Title: Apolipoprotein A-II (APOA2) in Homo sapiens

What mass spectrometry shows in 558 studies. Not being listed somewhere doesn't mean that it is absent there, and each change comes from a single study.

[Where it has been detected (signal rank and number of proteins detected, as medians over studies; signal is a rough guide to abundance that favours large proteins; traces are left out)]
* gingival crevicular fluid (Homo sapiens with microbial community)  #20 of 2500 (1 study)
* mural thrombus  #28 of 1700 (1 study)
* platelet-rich fibrin  #10 of 180 (1 study)
* naive T cells  #60 of 5400 (1 study)
* nasal secretions  #38 of 1400 (1 study)
* intestine  #49 of 2200 (1 study)
* IVF culture medium  #10 of 88 (1 study)
* blood serum  #22 of 310 (38 studies, middle half 15 to 46)
* synovial fluid  #22 of 310 (3 studies, 9 to 94)
* blood plasma  #24 of 310 (81 studies, middle half 17 to 47)
* lymph node  #62 of 2000 (1 study)
* aqueous humor  #39 of 700 (7 studies, 25 to 240)
* follicular fluid  #36 of 590 (2 studies, 10 to 62)
* cerebrospinal fluid  #42 of 720 (33 studies, middle half 30 to 67)
* aortic valve  #110 of 3800 (1 study)
* left atrium  #130 of 5300 (1 study)
* blood  #55 of 950 (3 studies, 24 to 100)
* head and neck squamous cell carcinoma tumor  #180 of 9200 (1 study)
* breast milk  #44 of 460 (1 study)
* tumor interstitial fluid  #82 of 1400 (2 studies, 80 to 85)
* vitreous humor  #54 of 600 (4 studies, 34 to 79)
* seminal vesicle  #97 of 1800 (1 study)
* uterine fluid  #120 of 2400 (1 study)
* surgical drain fluid  #110 of 1700 (1 study)
* blood plasma (Homo sapiens with Severe acute respiratory syndrome coronavirus 2)  #46 of 290 (1 study)
* thyroid  #120 of 1900 (3 studies, 110 to 220)
* colon submucosa/wall  #150 of 3000 (1 study)
* cord blood plasma  #34 of 150 (1 study)
* ovary  #130 of 2300 (1 study)
* urinary bladder  #190 of 4600 (1 study)
* paraganglioma  #170 of 3500 (1 study)
* anus  #150 of 2600 (1 study)
* carotid artery  #110 of 1200 (2 studies, 77 to 140)
* amniotic fluid  #130 of 1700 (2 studies, 79 to 180)
* femoral artery  #190 of 3600 (1 study)
* kidney perfusate  #60 of 310 (1 study)
* amnion  #160 of 2100 (1 study)
* mammary gland  #110 of 950 (1 study)
* adrenal medulla  #180 of 2400 (1 study)
* cerebrospinal fluid (Homo sapiens with Streptococcus pneumoniae)  #48 of 160 (1 study)
* lymph node perfusate  #150 of 1500 (1 study)
* bronchoalveolar lavage fluid (Homo sapiens with Severe acute respiratory syndrome coronavirus 2)  #110 of 720 (1 study)
* gingival crevicular fluid  #120 of 880 (1 study)
* jaw bone  #56 of 190 (1 study)
* sonicate fluid  #180 of 1900 (2 studies, 60 to 300)
* liver perfusate  #56 of 170 (1 study)
* intervertebral disc  #160 of 1400 (1 study)
* jejunum  #56 of 160 (1 study)
* frontal lobe  #240 of 3000 (1 study)
* anterior lens capsule  #330 of 5500 (1 study)
* colon mucosa  #280 of 3700 (4 studies, 160 to 920)
* skin  #240 of 2400 (12 studies, middle half 110 to 380)
* dermal interstitial fluid  #170 of 1300 (1 study)
* melanoma tumor  #250 of 2700 (1 study)
* right atrium  #360 of 5200 (2 studies, 110 to 600)
* exhaled breath condensate  #82 of 270 (1 study)
* liver metastasis  #420 of 7000 (1 study)
* pancreatic stroma  #230 of 2000 (1 study)
* jejunal mucosa  #410 of 6400 (1 study)
* bile  #240 of 2000 (2 studies, 220 to 260)
* ovarian tumor  #470 of 7300 (3 studies, 64 to 1200)
* infrarenal aorta  #270 of 2300 (1 study)
* synovial membrane  #470 of 7000 (1 study)
* dermis  #240 of 1800 (2 studies, 200 to 270)
* glioblastoma tumor  #320 of 3100 (1 study)
* interventricular septum  #430 of 5400 (1 study)
* glomeruli  #360 of 3800 (2 studies, 220 to 510)
* thrombus  #280 of 2300 (1 study)
* kidney stone  #120 of 400 (1 study)
* exhaled breath condensate (Homo sapiens with Mycobacterium tuberculosis)  #93 of 240 (1 study)
* dental pulp  #180 of 870 (1 study)
* inner foreskin  #150 of 580 (1 study)
* bronchoalveolar lavage fluid  #270 of 1800 (5 studies, 76 to 920)
* left ventricle  #450 of 5000 (5 studies, 200 to 3800)
* nasal mucosa  #310 of 2400 (2 studies, 220 to 410)
* olfactory mucosa  #370 of 3300 (1 study)
* drain fluid  #250 of 1500 (1 study)
* gingiva  #250 of 1400 (1 study)
* hepatocyte spheroids  #370 of 3200 (3 studies, 240 to 710)
* prostate  #330 of 2500 (4 studies, 180 to 1100)
* muscle-tendon tissue  #360 of 3000 (1 study)
* breast  #340 of 2600 (5 studies, 160 to 770)
* lung  #360 of 2900 (12 studies, middle half 110 to 1300)
* seroma fluid  #99 of 210 (1 study)
* tonsil  #420 of 3600 (2 studies, 45 to 790)
* outer foreskin  #180 of 600 (1 study)
* wound fluid  #200 of 750 (1 study)
* infected red blood cells (Plasmodium falciparum with Homo sapiens)  #320 of 1900 (1 study)
* subcutaneous adipose tissue  #420 of 3100 (4 studies, 18 to 800)
* visceral adipose tissue  #360 of 2300 (3 studies, 140 to 530)
* intervertebral disc (Homo sapiens with Mycobacterium tuberculosis)  #290 of 1400 (1 study)
* thyroid gland  #490 of 4000 (3 studies, 260 to 770)
* uterosacral ligament  #240 of 870 (1 study)
* saliva  #260 of 860 (4 studies, 220 to 500)
* carotid atherosclerotic plaque  #480 of 3000 (2 studies, 39 to 930)
* pancreatic tumor  #630 of 5100 (4 studies, 120 to 1300)
* pancreatic neuroendocrine neoplasm  #760 of 7000 (1 study)
* inner limiting membrane  #240 of 670 (1 study)
* vertebra  #710 of 5700 (1 study)
* tear fluid and conjunctival cells  #310 of 1100 (1 study)
* red blood cells  #290 of 930 (1 study)
* urine  #390 of 1500 (9 studies, middle half 180 to 690)
* medulloblastoma  #880 of 7700 (2 studies, 620 to 1100)
* arterial media  #260 of 670 (1 study)
* ovarian carcinoma  #680 of 4400 (1 study)
* skull bone marrow  #680 of 4300 (1 study)
* peripheral nerve  #220 of 450 (1 study)
* tear fluid  #490 of 2100 (8 studies, middle half 170 to 790)
* bile duct  #560 of 2800 (2 studies, 430 to 690)
* coronary artery  #330 of 880 (1 study)
* kidney  #530 of 2300 (4 studies, 310 to 1600)
* right atrial appendage  #690 of 3900 (1 study)
* meningioma  #360 of 1100 (1 study)
* outer annulus fibrosus  #440 of 1500 (1 study)
* skull  #740 of 4200 (2 studies, 160 to 1300)
* placenta  #520 of 2000 (2 studies, 240 to 800)
* bone marrow plasma cells  #620 of 2800 (1 study)
* skeletal muscle  #580 of 2400 (10 studies, middle half 530 to 1100)
* melanoma  #940 of 6100 (2 studies, 560 to 1300)
* colon  #820 of 4400 (7 studies, 130 to 1600)
* mitral valve  #560 of 1900 (2 studies, 120 to 1000)
* medulloblastoma tumor  #1200 of 8300 (1 study)
* lung tumor  #980 of 5700 (4 studies, 260 to 2600)
* neutrophils  #860 of 4100 (2 studies, 200 to 1500)
* leukocytes  #400 of 880 (1 study)
* ascending colon  #640 of 2300 (1 study)
* sputum  #420 of 960 (3 studies, 72 to 1100)
* vestibular schwannoma  #330 of 530 (1 study)
* epiretinal membrane  #490 of 1200 (1 study)
* adrenal gland  #1200 of 6300 (3 studies, 570 to 2500)
* type 1 skeletal muscle fibers  #660 of 1900 (1 study)
* skeletal muscle fibers  #710 of 2200 (5 studies, 620 to 1400)
* distal colon  #620 of 1600 (1 study)
* sural nerve  #480 of 920 (1 study)
* fibroblastic foci  #840 of 2700 (1 study)
* hippocampus  #890 of 3000 (2 studies, 820 to 970)
* ileum  #980 of 3500 (1 study)
* proximal colon  #650 of 1600 (1 study)
* colorectal tumor  #1100 of 4000 (5 studies, 100 to 2400)
* high-grade glioma  #1000 of 3500 (2 studies, 770 to 1300)
* appendix  #790 of 2000 (1 study)
* exocrine pancreas parenchyma  #870 of 2500 (1 study)
* kidney tubulointerstitium  #1500 of 6800 (1 study)
* liver  #1200 of 4700 (16 studies, middle half 940 to 1500)
* colorectal adenoma  #1300 of 5200 (2 studies, 1200 to 1400)
* Burkitt lymphoma tumor  #1300 of 4900 (1 study)
* terminal ileum  #720 of 1500 (1 study)
* glomerulus  #770 of 1600 (4 studies, 550 to 970)
* esophageal epithelium  #960 of 2500 (1 study)
* blood platelets  #1100 of 3200 (3 studies, 250 to 2700)
* liver spheroids  #1200 of 3700 (2 studies, 480 to 1900)
* breast tumor  #1100 of 2900 (7 studies, 130 to 1700)
* placental villi (Homo sapiens with Zika virus)  #1100 of 3200 (1 study)
* tumor  #1600 of 6200 (1 study)
* placental villi  #1200 of 3200 (1 study)
* oral squamous cell carcinoma tissue  #880 of 1700 (1 study)
* dental plaque (microbial community with Homo sapiens)  #1100 of 2500 (1 study)
* left ventricle myocardium  #900 of 1700 (2 studies, 340 to 1500)
* hepatocytes  #1400 of 4100 (7 studies, 1100 to 2200)
* myocardium  #1200 of 2800 (1 study)
* peripheral blood mononuclear cells  #1800 of 6500 (2 studies, 390 to 3200)
* heart  #1600 of 4200 (3 studies, 560 to 2400)
* frontal cortex  #1500 of 3700 (2 studies, 1200 to 1800)
* endometrium  #1600 of 4000 (1 study)
* esophagus  #1500 of 3400 (3 studies, 120 to 2000)
* heart left ventricle  #1700 of 4300 (4 studies, 900 to 2100)
* right ventricle myocardium  #1300 of 2600 (1 study)
* craniopharyngioma  #1600 of 3600 (1 study)
* medulla oblongata  #1500 of 2900 (1 study)
* pelvis bone marrow  #2000 of 5500 (1 study)
* metastatic tumor  #1300 of 2100 (1 study)
* brain  #1900 of 4500 (4 studies, 200 to 2200)
* pelvis  #2200 of 5400 (1 study)
* epithelium overlying fibroblastic foci  #1600 of 2500 (1 study)
* meninges  #1800 of 3100 (1 study)
* kidney cortex  #2200 of 4600 (2 studies, 1900 to 2500)
* colon goblet cells  #2700 of 6800 (1 study)
* glioblastoma  #2000 of 3800 (2 studies, 240 to 3800)
* cerebral cortex  #2500 of 5600 (1 study)
* oral squamous cell carcinoma  #2300 of 4600 (1 study)
* pancreas  #2700 of 6200 (3 studies, 2400 to 4000)
* cerebellum  #2000 of 3300 (1 study)
* prefrontal cortex  #2600 of 5100 (2 studies, 1100 to 4200)
* soleus muscle  #2500 of 4700 (2 studies, 1300 to 3800)
* premotor cortex  #2300 of 3700 (1 study)
* platelets  #2300 of 3500 (3 studies, 420 to 2300)
* rectal cancer  #2500 of 4000 (1 study)
* olfactory bulb  #2300 of 3300 (1 study)
* honeycomb cyst airway  #2400 of 3500 (1 study)
* mobilized peripheral blood CD34+ cells  #3700 of 8300 (1 study)
* pleura  #3300 of 5500 (1 study)
* thoracic aorta  #3800 of 6800 (1 study)
* metastatic pancreatic ductal adenocarcinoma tumor  #3900 of 7000 (1 study)
* jejunal enterocytes  #3700 of 6200 (1 study)
* AML cells  #4100 of 6000 (1 study)

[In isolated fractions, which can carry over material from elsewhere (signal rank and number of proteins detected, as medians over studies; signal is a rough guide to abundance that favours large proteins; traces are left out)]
* blood plasma, perchloric acid-soluble fraction  #4 of 660 (1 study)
* wound fluid, peptide fraction (<30 kDa filtrate)  #8 of 840 (1 study)
* blood plasma, HDL  #4 of 200 (1 study)
* ascites, extracellular vesicles  #17 of 1600 (2 studies, 11 to 23)
* platelet-rich fibrin bioink secretome, secretome  #7 of 130 (1 study)
* ascites, soluble fraction  #12 of 380 (1 study)
* blood plasma, bead-enriched proteins  #12 of 240 (1 study)
* blood plasma, depleted of abundant proteins  #21 of 480 (36 studies, middle half 10 to 44)
* ascites, depleted of abundant proteins  #25 of 420 (1 study)
* blood serum, depleted of abundant proteins  #27 of 440 (19 studies, middle half 8 to 73)
* cord blood plasma, depleted of abundant proteins  #16 of 140 (1 study)
* blood serum, extracellular vesicles  #44 of 580 (2 studies, 32 to 55)
* platelets, secretome  #82 of 1900 (1 study)
* blood serum, pH 3 aqueous phase fraction  #23 of 130 (1 study)
* cerebrospinal fluid, depleted of abundant proteins  #61 of 750 (3 studies, 35 to 73)
* amniotic fluid, depleted of abundant proteins (Homo sapiens with Human cytomegalovirus)  #70 of 960 (1 study)
* cerebrospinal fluid, extracellular vesicles  #89 of 1300 (1 study)
* blood plasma, extracellular vesicles (Homo sapiens with Mycobacterium tuberculosis)  #30 of 140 (1 study)
* amniotic fluid, extracellular vesicles  #150 of 3400 (3 studies, 3 to 280)
* blood, depleted of abundant proteins  #87 of 1100 (1 study)
* blood plasma, extracellular vesicles  #73 of 740 (13 studies, middle half 27 to 100)
* blood serum, extracellular vesicles (Homo sapiens with Mycobacterium tuberculosis)  #65 of 390 (1 study)
* blood plasma, extracellular vesicles (Homo sapiens with Leishmania infantum)  #58 of 300 (1 study)
* synovial fluid, depleted of abundant proteins  #63 of 350 (1 study)
* blood serum, pH 7 aqueous phase fraction  #47 of 170 (1 study)
* blood serum, pH 11 aqueous phase fraction  #48 of 180 (1 study)
* appendix, lysosome-enriched fraction  #170 of 2100 (1 study)
* bone marrow, extracellular vesicles  #120 of 950 (1 study)
* cerebrospinal fluid, bead-enriched fraction  #110 of 880 (1 study)
* primary hepatocytes, culture medium  #120 of 870 (1 study)
* breast adipose tissue, extracellular vesicles  #190 of 2300 (1 study)
* aqueous humor, depleted of abundant proteins  #100 of 530 (1 study)
* urine, extracellular vesicles  #240 of 2800 (2 studies, 70 to 410)
* atherosclerotic plaque, culture medium  #100 of 470 (1 study)
* aortic valve, core matrisome extract  #140 of 740 (1 study)
* salivary pellicle, 3-min pellicle  #99 of 350 (1 study)
* leukocyte- and platelet-rich fibrin, culture medium  #160 of 900 (1 study)
* hippocampus, extracellular vesicles  #200 of 870 (1 study)
* retina, RIPA buffer extract  #460 of 4600 (1 study)
* caudate nucleus, extracellular vesicles  #200 of 840 (1 study)
* skin, cellular extract  #300 of 1500 (1 study)
* lung, soluble fraction  #470 of 2300 (1 study)
* liver, microsomes  #720 of 3800 (1 study)
* retina, lysis buffer extract  #900 of 4400 (1 study)

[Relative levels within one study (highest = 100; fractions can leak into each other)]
* hepatocytes 100, Kupffer cells 2
* skull 100, vertebra 18, pelvis 4
* white adipose tissue 100, stromal vascular fraction 18
* fractions of blood plasma: whole 100, extracellular vesicles 50, depleted of abundant proteins 19
* blood plasma 100, dermal interstitial fluid 71, red blood cells 1

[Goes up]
* term vs second trimester gestation, in extracellular vesicles isolated from human amniotic fluid: 6.1× (n=6)
* ulcerative colitis affected area vs control, in ascending colon biopsies from pediatric patients: 1.5× (n=30)
* MIS-C fully recovered vs MIS-C acute stage, in blood plasma of children: 2× (n=8)
* in utero Zika virus exposure without Congenital Zika Syndrome vs unexposed, in non-depleted serum of infants aged 3 to 23 months: 1.5× (n=11)
* 0.1% blood spike-in vs no blood, in cerebrospinal fluid from human donors: 4.2× (n=4)
* 1% blood spike-in vs no blood, in cerebrospinal fluid from human donors: 37× (n=4)
* non-peripartum cardiomyopathy vs healthy donors, in left ventricular myocardium of adult women: 2× (n=4)
* serum-free substitute vs fetal bovine serum at seeding, 1 week culture, in 3D spheroids of primary human hepatocytes: 2.4× (n=4)
* serum-free substitute vs fetal bovine serum at seeding, 2 weeks culture, in 3D spheroids of primary human hepatocytes: 2.2× (n=4)
* serum-free substitute vs fetal bovine serum at seeding, 3 weeks culture, in 3D spheroids of primary human hepatocytes: 2.8× (n=4)
* aneurysm tissue without thrombus vs control aorta, in infrarenal abdominal aorta tissue from human adults: 5× (n=5)
* lesional psoriasis skin vs healthy control skin, in laser-microdissected inner epidermis (excluding stratum corneum) of human skin biopsies: 1.5× (n=8)
* recurrence vs non-recurrence of hepatocellular carcinoma, in distant normal liver tissue (>5 cm from tumour edge) of hepatocellular carcinoma patients: 2.2× (n=3)
* pancreatic ductal adenocarcinoma vs normal, in formalin-fixed paraffin-embedded pancreas tissue from people: 2.1× (n=9)
* 7 days after wounding vs 1 day after wounding, in full-thickness skin biopsies from leg wounds of healthy older adults: 1.4× (n=14)
* CKD stage 3 vs healthy controls, in urine of adult people: 15× (n=6)
* CKD stage 5 vs healthy controls, in urine of adult people: 48× (n=6)
* CKD stage 5 vs CKD stage 1, in urine of adult people: 11× (n=9)
* reconditioning with whole blood vs decellularized, in tissue-engineered human veins: 5.4× (n=15)

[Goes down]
* biliary atresia vs healthy controls, in blood plasma of infants: 2× (n=9)
* bacterial infection vs viral infection, in blood plasma of children, depleted of 12 abundant proteins: 1.9× (n=38)
* MIS-C acute stage vs febrile viral infection, in blood plasma of children: 1.6× (n=16)
* dilated cardiomyopathy vs healthy controls, in blood plasma of adult humans depleted of 14 abundant proteins: 1.5× (n=25)
* cholangiocarcinoma vs normal, in abundant-protein-depleted serum from human adults: 2.7× (n=10)
* COVID-19 patients vs healthy controls, in high-abundance-protein-depleted serum from adult humans: 1.5× (n=7)
* active pulmonary tuberculosis vs healthy controls, in blood serum from people: 1.6× (n=10)
* ARDS vs healthy controls, in serum from human adults: 2.2× (n=5)
* ventilator-associated pneumonia vs healthy controls, in serum from human adults: 1.6× (n=4)
* triple-negative breast tumor vs matched adjacent non-tumor tissue, in surgically resected breast tissue from patients with triple-negative breast cancer: 5× (n=9)
* colorectal cancer tumor vs adjacent normal tissue, in colon tissue from colorectal cancer patients: 1.5× (n=45)
* colorectal adenocarcinoma vs matched benign colonic mucosa, in colorectal adenocarcinoma tissue of colorectal cancer patients vs colonic mucosa of colorectal cancer patients: 2× (n=15)
* severe alcohol-related hepatitis vs healthy liver, in RIPA-soluble protein fraction of human liver tissue: 14× (n=11)
* alcohol-related cirrhosis vs healthy liver, in RIPA-soluble protein fraction of human liver tissue: 7.3× (n=11)
* lung adenocarcinoma vs matched adjacent normal lung, in surgically resected lung tissue from lung adenocarcinoma patients: 4.5× (n=22)
* lung tumor vs normal tumor-adjacent tissue, in lung tissue of non-small cell lung cancer patients: 1.9× (n=25)
* psoriatic lesional skin vs healthy skin, in skin biopsies of human volunteers and psoriasis patients: 2.8× (n=5)
* lesional vs normally looking skin of psoriasis patients, in skin biopsies of human volunteers and psoriasis patients: 2× (n=5)

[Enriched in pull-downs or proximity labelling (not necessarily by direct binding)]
* UV photo-crosslinked vs non-crosslinked, in human serum proteins bound to AmBisome liposomes: 3.4× (n=6, technical repeats)
* probe-labelled vs no-probe control, in normal tumor-adjacent tissue, in normal tumor-adjacent lung tissue of non-small cell lung cancer patients: quantified only in NTA probe (n=10)
* probe-labelled vs no-probe control, in tumor tissue, in lung tumor tissue of non-small cell lung cancer patients: quantified only in Tumor probe (n=10)

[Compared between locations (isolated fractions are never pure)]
* EV-rich SEC fraction vs bulk protein SEC fraction, in Homo sapiens ascites: 2.9× lower (n=12)
* extracellular vesicles vs neat plasma, in Homo sapiens blood plasma: 6.3× lower (n=2, technical repeats)
* immune-enriched vs tumor-enriched cellular neighborhood, in archival FFPE triple-negative breast cancer tissue, laser-microdissected cellular neighborhoods: 5.2× higher (n=4)
* isolated cerebral vessels vs bulk cortical tissue, in cortical brain tissue of healthy adult humans: 6.7× higher (n=4)
* fibroblastic foci vs IPF alveoli, in laser-capture microdissected formalin-fixed lung tissue from humans: 2.1× higher (n=12)
* hepatic stellate cells vs hepatocytes, in Homo sapiens: quantified only in Hepatocytes (n=3)
* liver sinusoidal endothelial cells vs hepatocytes, in Homo sapiens: quantified only in Hepatocytes (n=3)
* red blood cells vs dermal interstitial fluid, in Homo sapiens: 360× lower (n=5)
* skull vs pelvis, in Homo sapiens: 13× higher (n=15)
* skull vs vertebra, in Homo sapiens: 3.7× higher (n=15)
* subacromial bursa vs supraspinatus tendon, in Homo sapiens: 1.9× lower (n=7)
* whole adipose tissue vs stromal vascular fraction, in Homo sapiens: 5.6× higher (n=7)